== PE P-20:0_18:1 ==

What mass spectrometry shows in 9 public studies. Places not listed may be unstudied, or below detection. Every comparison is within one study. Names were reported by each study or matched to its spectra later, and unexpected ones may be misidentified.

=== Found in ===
blood plasma (Mus musculus) | 3 studies
dedifferentiated liposarcoma cells (Homo sapiens) | 1 study
blood plasma (Homo sapiens) | 1 study
HCT116 spheroids (Homo sapiens) | 1 study
HT-29 spheroids (Homo sapiens) | 1 study
Hep3B cells (Homo sapiens) | 1 study
HT-1080 cells (Homo sapiens) | 1 study
heart (Mus musculus) | 1 study
heart ventricle (Mus musculus) | 1 study

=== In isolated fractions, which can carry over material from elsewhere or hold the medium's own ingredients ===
kidney cortex, mitochondria (Rattus norvegicus) | 1 study

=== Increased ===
swim training (4 weeks) vs non-swimming, in blood plasma of adult male FVB/N mice: 1.7-fold (n=6)

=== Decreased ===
alkylglycerol diet vs standard chow, in dilated cardiomyopathy, in blood plasma of 26-week-old female mice: 6.2-fold (n=7)
alkylglycerol diet vs standard chow, in non-transgenic mice, in blood plasma of 26-week-old female mice: 5.9-fold (n=11)
alkylglycerol diet vs standard chow, in dilated cardiomyopathy, in blood plasma of 26-week-old male mice: 3.5-fold (n=8)
alkylglycerol diet vs standard chow, in dilated cardiomyopathy, in ventricles of 26-week-old female mice: 3.1-fold (n=7)
alkylglycerol diet vs standard chow, in non-transgenic mice, in ventricles of 26-week-old female mice: 5.6-fold (n=11)
alkylglycerol diet vs standard chow, in dilated cardiomyopathy, in ventricles of 26-week-old male mice: 1.8-fold (n=8)
alkylglycerol diet vs standard chow, in non-transgenic mice, in ventricles of 26-week-old male mice: 2.5-fold (n=7)